Gallus gallus CYLD Deubiquitinating enzyme CYLD

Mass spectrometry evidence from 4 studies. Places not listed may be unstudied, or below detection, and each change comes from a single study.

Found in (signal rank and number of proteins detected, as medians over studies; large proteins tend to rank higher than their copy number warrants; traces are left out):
DT40 cells [rank 2200 of 5100 (2 studies, 2000 to 2300)]
bursa of Fabricius (Gallus gallus with Reticuloendotheliosis virus) [rank 2500 of 5600 (1 study)]

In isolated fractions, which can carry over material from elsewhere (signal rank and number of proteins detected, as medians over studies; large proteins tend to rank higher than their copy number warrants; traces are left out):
DT40 cells, chromatin [rank 1400 of 5700 (1 study)]

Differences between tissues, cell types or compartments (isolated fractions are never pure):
Gallus gallus embryo cells; migrasomes (collagen) vs cell body: 1.4x lower (n=3)
Gallus gallus embryo cells; migrasomes (trypsin) vs cell body: 1.4x lower (n=2)